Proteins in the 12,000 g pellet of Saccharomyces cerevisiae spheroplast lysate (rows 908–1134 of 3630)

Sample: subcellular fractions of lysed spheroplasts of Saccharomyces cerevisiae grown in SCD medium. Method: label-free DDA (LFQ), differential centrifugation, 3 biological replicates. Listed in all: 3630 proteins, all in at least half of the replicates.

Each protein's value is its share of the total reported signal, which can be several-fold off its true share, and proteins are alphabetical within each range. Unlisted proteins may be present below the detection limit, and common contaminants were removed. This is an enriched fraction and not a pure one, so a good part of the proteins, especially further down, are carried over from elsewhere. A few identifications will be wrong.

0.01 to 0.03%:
• ABF1 – ARS-binding factor 1	annotated in: nucleus
• ADE12 – Adenylosuccinate synthetase	annotated in: cytoplasm
• ADE57 – Bifunctional purine biosynthetic protein ADE5,7	annotated in: cytoplasm
• AIM7 – Protein AIM7	annotated in: cytoplasm and nucleus
• ALG12 – Dol-P-Man:Man(7)GlcNAc(2)-PP-Dol alpha-1,6-mannosyltransferase	annotated in: endoplasmic reticulum
• ALG2 – Alpha-1,3/1,6-mannosyltransferase ALG2	annotated in: endoplasmic reticulum
• ALG9 – Alpha-1,2-mannosyltransferase ALG9	annotated in: endoplasmic reticulum
• APD1 – Actin patches distal protein 1	annotated in: cytoplasm and nucleus
• ARC15 – Actin-related protein 2/3 complex subunit 5	annotated in: cytoplasm and cytoskeleton
• ARC40 – Actin-related protein 2/3 complex subunit 1	annotated in: cytoplasm and cytoskeleton
• ARG3 – Ornithine carbamoyltransferase	annotated in: cytoplasm
• ARG4 – Argininosuccinate lyase
• ARL3 – ADP-ribosylation factor-like protein 3	annotated in: Golgi
• ARP7 – Actin-related protein 7	annotated in: nucleus
• BET1 – Protein transport protein BET1	annotated in: Golgi and endoplasmic reticulum
• BFR2 – Protein BFR2	annotated in: nucleus and nucleolus
• BMS1 – Ribosome biogenesis protein BMS1	annotated in: cytoplasm and nucleus
• BOI1 – BEM1-interacting protein 1	annotated in: bud and bud neck
• BUD21 – U3 small nucleolar RNA-associated protein 16	annotated in: nucleus and nucleolus
• CBF1 – Centromere-binding protein 1	annotated in: nucleus and mitochondrion
• CCR4 – CCR4-Not complex 3'-5'-exoribonuclease subunit Ccr4	annotated in: cytoplasm and nucleus
• CCT6 – T-complex protein 1 subunit zeta	annotated in: cytoplasm
• CHC1 – Clathrin heavy chain	annotated in: cytoplasmic vesicle membrane and membrane
• CHD1 – Chromo domain-containing protein 1	annotated in: nucleus
• CHS1 – Chitin synthase 1	annotated in: cell membrane
• CKB2 – Casein kinase II subunit beta'
• CLC1 – Clathrin light chain	annotated in: cytoplasmic vesicle membrane and membrane
• CMS1 – Protein CMS1	annotated in: nucleus
• COP1 – Coatomer subunit alpha	annotated in: cytoplasm and Golgi
• CPR8 – Peptidyl-prolyl cis-trans isomerase CYP8
• CSG2 – Mannosyl phosphorylinositol ceramide synthase regulatory protein CSG2	annotated in: endoplasmic reticulum
• CTS1 – Endochitinase	annotated in: secreted and cell wall
• CUE1 – Coupling of ubiquitin conjugation to ER degradation protein 1	annotated in: endoplasmic reticulum
• DAP2 – Dipeptidyl aminopeptidase B	annotated in: vacuole
• DBP5 – ATP-dependent RNA helicase DBP5	annotated in: cytoplasm and nucleus
• DBR1 – Lariat debranching enzyme	annotated in: nucleus and cytoplasm
• DGK1 – CTP-dependent diacylglycerol kinase 1	annotated in: endoplasmic reticulum and nucleus
• DID2 – Vacuolar protein-sorting-associated protein 46	annotated in: endosome membrane and endomembrane system
• DPB4 – DNA polymerase epsilon subunit D	annotated in: nucleus
• DYN2 – Dynein light chain 1, cytoplasmic	annotated in: cytoplasm and cytoskeleton
• EAP1 – Protein EAP1	annotated in: cytoplasm
• EDC3 – Enhancer of mRNA-decapping protein 3	annotated in: cytoplasm and p-body
• EFG1 – rRNA-processing protein EFG1	annotated in: nucleus and nucleolus
• EMC3 – ER membrane protein complex subunit 3	annotated in: endoplasmic reticulum
• EMC4 – ER membrane protein complex subunit 4	annotated in: endoplasmic reticulum
• ERJ5 – ER-localized J domain-containing protein 5	annotated in: endoplasmic reticulum
• ERV2 – FAD-linked sulfhydryl oxidase ERV2	annotated in: endoplasmic reticulum
• EXG2 – Glucan 1,3-beta-glucosidase 2	annotated in: cell membrane
• FAA3 – Long-chain-fatty-acid--CoA ligase 3	annotated in: cell membrane
• FAR8 – Factor arrest protein 8	annotated in: cytoplasm and endoplasmic reticulum
• FLC1 – Flavin carrier protein 1	annotated in: endoplasmic reticulum
• FMP42 – Protein FMP42	annotated in: vacuole
• FOL2 – GTP cyclohydrolase 1
• GCD10 – tRNA (adenine(58)-N(1))-methyltransferase non-catalytic subunit TRM6	annotated in: nucleus
• GDT1 – Divalent cation/proton antiporter GDT1	annotated in: Golgi
• GEF1 – Anion/proton exchange transporter GEF1	annotated in: Golgi and endosome membrane
• GLN4 – Glutamine--tRNA ligase
• GPI17 – GPI transamidase component GPI17	annotated in: endoplasmic reticulum
• GPX2 – Glutathione peroxidase-like peroxiredoxin 2	annotated in: cytoplasm and nucleus
• GRX6 – Monothiol glutaredoxin-6	annotated in: vacuole
• GTT1 – Glutathione S-transferase 1	annotated in: endoplasmic reticulum
• HCH1 – Hsp90 co-chaperone HCH1	annotated in: cytoplasm and nucleus
• HIP1 – Histidine permease	annotated in: membrane
• HIS7 – Imidazole glycerol phosphate synthase hisHF
• HLJ1 – Protein HLJ1
• HNT1 – Adenosine 5'-monophosphoramidase HNT1
• HRI1 – Protein HRI1	annotated in: cytoplasm and nucleus
• HRK1 – Serine/threonine-protein kinase HRK1	annotated in: cytoplasm
• HRP1 – Nuclear polyadenylated RNA-binding protein 4	annotated in: cytoplasm and nucleus
• HRR25 – Casein kinase I homolog HRR25	annotated in: cytoplasm and nucleus
• HSP82 – ATP-dependent molecular chaperone HSP82	annotated in: cytoplasm
• IKI3 – Elongator complex protein 1	annotated in: cytoplasm and nucleus
• IMH1 – Golgin IMH1	annotated in: cytoplasm and Golgi
• IMP4 – U3 small nucleolar ribonucleoprotein protein IMP4	annotated in: nucleus and nucleolus
• INO4 – Protein INO4	annotated in: nucleus
• INP53 – Polyphosphatidylinositol phosphatase INP53	annotated in: cytoplasm
• IPT1 – Inositolphosphotransferase 1	annotated in: Golgi
• JSN1 – Protein JSN1
• LAC1 – Ceramide synthase LAC1	annotated in: endoplasmic reticulum
• LCP5 – U3 small nucleolar ribonucleoprotein protein LCP5	annotated in: nucleus and nucleolus
• LHP1 – La protein homolog	annotated in: nucleus
• LOC1 – 60S ribosomal subunit assembly/export protein LOC1	annotated in: nucleus and nucleolus
• LSB3 – LAS seventeen-binding protein 3	annotated in: cytoplasm
• LSM3 – LSM complex subunit LSM3	annotated in: nucleus and nucleolus
• LSM7 – LSM complex subunit LSM7	annotated in: nucleus and nucleolus
• MAK16 – Protein MAK16	annotated in: nucleus
• MAM3 – Protein MAM3	annotated in: vacuole
• MAP2 – Methionine aminopeptidase 2	annotated in: cytoplasm
• MCA1 – Metacaspase-1	annotated in: cytoplasm and nucleus
• MDJ1 – DnaJ homolog 1, mitochondrial	annotated in: mitochondrion
• MDY2 – Ubiquitin-like protein MDY2	annotated in: cytoplasm and cytosol
• MES1 – Methionine--tRNA ligase, cytoplasmic	annotated in: cytoplasm
• MOT1 – TATA-binding protein-associated factor MOT1	annotated in: mitochondrion and nucleus
• MPD1 – Protein disulfide-isomerase MPD1	annotated in: endoplasmic reticulum
• MRN1 – RNA-binding protein MRN1	annotated in: cytoplasm
• MTR4 – ATP-dependent RNA helicase DOB1	annotated in: nucleus
• MUP1 – High-affinity methionine permease	annotated in: membrane
• NAB2 – Nuclear polyadenylated RNA-binding protein NAB2	annotated in: nucleus and cytoplasm
• NAS6 – Probable 26S proteasome regulatory subunit p28
• NDC1 – Nucleoporin NDC1	annotated in: nucleus and nuclear pore complex
• NMD3 – 60S ribosomal export protein NMD3	annotated in: cytoplasm and nucleus
• NOB1 – 20S-pre-rRNA D-site endonuclease NOB1	annotated in: cytoplasm and nucleus
• NOG2 – Nucleolar GTP-binding protein 2	annotated in: nucleus and nucleolus
• NOP16 – Nucleolar protein 16	annotated in: nucleus and nucleolus
• NOP6 – Nucleolar protein 6	annotated in: nucleus and nucleolus
• NOP9 – Nucleolar protein 9	annotated in: nucleus and nucleolus
• NPP1 – Ectonucleotide pyrophosphatase/phosphodiesterase 1	annotated in: membrane
• NRD1 – Protein NRD1	annotated in: nucleus
• NSA1 – Ribosome biogenesis protein NSA1	annotated in: nucleus and nucleolus
• NSA2 – Ribosome biogenesis protein NSA2	annotated in: nucleus and nucleolus
• NSG1 – Protein NSG1	annotated in: endoplasmic reticulum
• NSG2 – Protein NSG2	annotated in: endoplasmic reticulum
• NUP116 – Nucleoporin NUP116/NSP116	annotated in: nucleus and nuclear pore complex
• NUP157 – Nucleoporin NUP157	annotated in: nucleus and nuclear pore complex
• NUP188 – Nucleoporin NUP188	annotated in: nucleus and nuclear pore complex
• NUP57 – Nucleoporin NUP57	annotated in: nucleus and nuclear pore complex
• OCH1 – Initiation-specific alpha-1,6-mannosyltransferase	annotated in: endoplasmic reticulum and Golgi
• OST3 – Dolichyl-diphosphooligosaccharide--protein glycosyltransferase subunit 3	annotated in: endoplasmic reticulum
• PBR1 – Uncharacterized oxidoreductase YNL181W	annotated in: endoplasmic reticulum
• PEP3 – Vacuolar membrane protein PEP3	annotated in: vacuole
• PET9 – ADP,ATP carrier protein 2	annotated in: mitochondrion
• PFF1 – Vacuolar membrane protease	annotated in: vacuole
• PKC1 – Protein kinase C-like 1
• PMI40 – Mannose-6-phosphate isomerase	annotated in: cytoplasm
• PNO1 – Pre-rRNA-processing protein PNO1	annotated in: cytoplasm and nucleus
• POL12 – DNA polymerase alpha subunit B	annotated in: nucleus
• POM152 – Nucleoporin POM152	annotated in: nucleus and nuclear pore complex
• POR1 – Non-selective voltage-gated ion channel 1	annotated in: mitochondrion
• PPZ1 – Serine/threonine-protein phosphatase PP-Z1
• PRE5 – Proteasome subunit alpha type-6	annotated in: cytoplasm and nucleus
• PRI2 – DNA primase large subunit
• PRP45 – Pre-mRNA-processing protein 45	annotated in: nucleus
• PRS5 – Ribose-phosphate pyrophosphokinase 5	annotated in: cytoplasm
• PSP2 – Protein PSP2	annotated in: cytoplasm and p-body
• PUF3 – mRNA-binding protein PUF3	annotated in: mitochondrion and cytoplasm
• PUF4 – Pumilio homology domain family member 4
• RAD52 – DNA repair and recombination protein RAD52	annotated in: nucleus
• RAS1 – Ras-like protein 1	annotated in: cell membrane
• RDL1 – Thiosulfate:glutathione sulfurtransferase	annotated in: mitochondrion
• RET1 – DNA-directed RNA polymerase III subunit RPC2	annotated in: nucleus
• RET3 – Coatomer subunit zeta	annotated in: cytoplasm and Golgi
• RIB3 – 3,4-dihydroxy-2-butanone 4-phosphate synthase	annotated in: cytoplasm and nucleus
• RIB4 – 6,7-dimethyl-8-ribityllumazine synthase	annotated in: mitochondrion
• RIO1 – Serine/threonine-protein kinase RIO1	annotated in: cytoplasm
• RIX7 – Ribosome biogenesis ATPase RIX7	annotated in: nucleus and nucleolus
• RNA14 – mRNA 3'-end-processing protein RNA14	annotated in: nucleus and cytoplasm
• RNR1 – Ribonucleoside-diphosphate reductase large chain 1	annotated in: cytoplasm
• RNT1 – Ribonuclease 3
• RPC31 – DNA-directed RNA polymerase III subunit RPC7	annotated in: nucleus
• RPC82 – DNA-directed RNA polymerase III subunit RPC3	annotated in: cytoplasm and nucleus
• RPE1 – Ribulose-phosphate 3-epimerase	annotated in: cytoplasm
• RPH1 – DNA damage-responsive transcriptional repressor RPH1	annotated in: nucleus
• RPO31 – DNA-directed RNA polymerase III subunit RPC1	annotated in: nucleus
• RRP15 – Ribosomal RNA-processing protein 15	annotated in: nucleus and nucleolus
• RRP7 – Ribosomal RNA-processing protein 7	annotated in: nucleus and nucleolus
• RRP8 – 25S rRNA (adenine(645)-N(1))-methyltransferase	annotated in: nucleus and nucleolus
• RSC2 – Chromatin structure-remodeling complex subunit RSC2	annotated in: nucleus
• RSC9 – Chromatin structure-remodeling complex subunit RSC9	annotated in: nucleus
• RSR1 – Ras-related protein RSR1	annotated in: cell membrane
• RTC5 – Restriction of telomere capping protein 5	annotated in: cytoplasm
• RVS161 – Reduced viability upon starvation protein 161	annotated in: cytoplasm and cytoskeleton
• SAC6 – Fimbrin
• SEC28 – Coatomer subunit epsilon	annotated in: cytoplasm and Golgi
• SEC8 – Exocyst complex component SEC8	annotated in: cytoplasm and cell membrane
• SED4 – Putative guanine nucleotide-exchange factor SED4	annotated in: endoplasmic reticulum and Golgi
• SEH1 – Nucleoporin SEH1	annotated in: nucleus and nuclear pore complex
• SER1 – Phosphoserine aminotransferase
• SER33 – D-3-phosphoglycerate dehydrogenase 2
• SFB2 – SED5-binding protein 2	annotated in: cytoplasm and Golgi
• SFH1 – Chromatin structure-remodeling complex subunit SFH1	annotated in: nucleus
• SGN1 – RNA-binding protein SGN1	annotated in: cytoplasm
• SHE2 – SWI5-dependent HO expression protein 2	annotated in: cytoplasm and nucleus
• SHO1 – High osmolarity signaling protein SHO1	annotated in: cell membrane and bud
• SKN7 – Transcription factor SKN7	annotated in: nucleus
• SLA1 – Actin cytoskeleton-regulatory complex protein SLA1	annotated in: nucleus and cell membrane
• SLG1 – Protein SLG1	annotated in: cell membrane
• SLM1 – Phosphatidylinositol 4,5-bisphosphate-binding protein SLM1	annotated in: cell membrane
• SLY1 – Protein SLY1	annotated in: cytoplasm and membrane
• SNA3 – Protein SNA3	annotated in: membrane and late endosome membrane
• SNF4 – 5'-AMP-activated protein kinase subunit gamma	annotated in: nucleus and cytoplasm
• SNQ2 – Protein SNQ2	annotated in: membrane
• SPC110 – Spindle pole body component 110	annotated in: nucleus and cytoplasm
• SPC2 – Signal peptidase complex subunit 2	annotated in: endoplasmic reticulum
• STE13 – Dipeptidyl aminopeptidase A	annotated in: vacuole
• SUR2 – Sphingolipid C4-hydroxylase SUR2	annotated in: endoplasmic reticulum
• SYP1 – Suppressor of yeast profilin deletion	annotated in: bud neck
• TAF5 – SAGA complex/transcription factor TFIID complex subunit TAF5	annotated in: nucleus
• TED1 – Protein TED1	annotated in: endoplasmic reticulum
• THR1 – Homoserine kinase
• TOM1 – E3 ubiquitin-protein ligase TOM1	annotated in: nucleus and nucleolus
• TOP2 – DNA topoisomerase 2	annotated in: nucleus
• TOS7 – Uncharacterized membrane protein TOS7	annotated in: vacuole and cell membrane
• TRP3 – Multifunctional tryptophan biosynthesis protein
• TSC10 – 3-ketodihydrosphingosine reductase TSC10	annotated in: endoplasmic reticulum
• TUB3 – Tubulin alpha-3 chain	annotated in: cytoplasm and cytoskeleton
• TVP23 – Golgi apparatus membrane protein TVP23	annotated in: Golgi
• TY1B-LR3 – Transposon Ty1-LR3 Gag-Pol polyprotein	annotated in: cytoplasm and nucleus
• TY2B-GR1 – Transposon Ty2-GR1 Gag-Pol polyprotein	annotated in: cytoplasm and nucleus
• TYS1 – Tyrosine--tRNA ligase, cytoplasmic	annotated in: cytoplasm and nucleus
• UBA1 – Ubiquitin-activating enzyme E1 1	annotated in: cytoplasm and nucleus
• UBC6 – Ubiquitin-conjugating enzyme E2 6	annotated in: endoplasmic reticulum
• UBP15 – Ubiquitin carboxyl-terminal hydrolase 15	annotated in: cytoplasm and cytosol
• UBR2 – E3 ubiquitin-protein ligase UBR2	annotated in: cytoplasm
• URB2 – Nucleolar pre-ribosomal-associated protein 2	annotated in: nucleus and nucleolus
• UTP11 – U3 small nucleolar RNA-associated protein 11	annotated in: nucleus and nucleolus
• UTP25 – U3 small nucleolar RNA-associated protein 25	annotated in: nucleus and nucleolus
• VAC7 – Vacuolar segregation protein 7	annotated in: vacuole
• VPS13 – Intermembrane lipid transfer protein VPS13	annotated in: endosome membrane and mitochondrion
• VPS17 – Vacuolar protein sorting-associated protein 17	annotated in: endomembrane system
• VPS29 – Vacuolar protein sorting-associated protein 29
• VPS35 – Vacuolar protein sorting-associated protein 35	annotated in: membrane
• VPS45 – Vacuolar protein sorting-associated protein 45	annotated in: cytoplasm and vacuole
• VTH2/VTH1 – VPS10 homolog 2	annotated in: Golgi
• WRS1 – Tryptophan--tRNA ligase, cytoplasmic	annotated in: cytoplasm
• YAR1 – Ankyrin repeat-containing protein YAR1
• YCK3 – Casein kinase I homolog 3	annotated in: cell membrane and nucleus
• YCL012C – UPF0357 protein YCL012C
• YDR476C – Uncharacterized protein YDR476C	annotated in: endoplasmic reticulum
• YGR130C – Uncharacterized protein YGR130C
• YIP5 – Protein YIP5	annotated in: membrane
• YLR225C – Uncharacterized SVF1-like protein YLR225C	annotated in: cytoplasm
• YML020W – Uncharacterized protein YML020W
• YMR099C – Glucose-6-phosphate 1-epimerase
• YOR342C – Uncharacterized protein YOR342C	annotated in: cytoplasm and nucleus
• ZPR1 – Zinc finger chaperone ZPR1	annotated in: cytoplasm and nucleus
• ZRT3 – Zinc-regulated transporter 3	annotated in: vacuole
• ZWF1 – Glucose-6-phosphate 1-dehydrogenase